Oxidative stress responsive kinase 1 (OXSR1) in Chlorocebus sabaeus [A0A0D9RPJ4]

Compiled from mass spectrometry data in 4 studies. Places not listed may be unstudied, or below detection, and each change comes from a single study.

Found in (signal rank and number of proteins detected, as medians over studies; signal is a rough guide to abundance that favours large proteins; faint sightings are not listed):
COS-7 cells: #1600 of 7900 (1 study)
Vero E6 cells (Chlorocebus sabaeus with Severe acute respiratory syndrome coronavirus 2): #2000 of 4400 (3 studies, 710 to 3700)
Vero E6 cells: #2400 of 5100 (2 studies, 950 to 3900)